== Drosophila melanogaster Usp32 Ubiquitin carboxyl-terminal hydrolase 32 ==

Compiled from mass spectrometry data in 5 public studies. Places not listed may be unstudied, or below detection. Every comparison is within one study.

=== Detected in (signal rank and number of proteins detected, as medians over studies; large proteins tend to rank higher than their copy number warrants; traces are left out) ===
- S2R+ cells	rank 1200 of 4200 (1 study)
- whole body	rank 1800 of 4400 (2 studies, 830 to 2700)

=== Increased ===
- dissected guts of adult female Drosophila melanogaster; P. entomophila infection (16 h) vs uninfected: 3.8-fold (n=5)

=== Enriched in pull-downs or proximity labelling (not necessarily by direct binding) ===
- anti-GFP pull-downs from Drosophila S2 cells vs anti-GFP pull-downs from Drosophila S2 cells expressing GFP; detour:GFP pull-down vs GFP alone: quantified only in detour:GFP (n=3)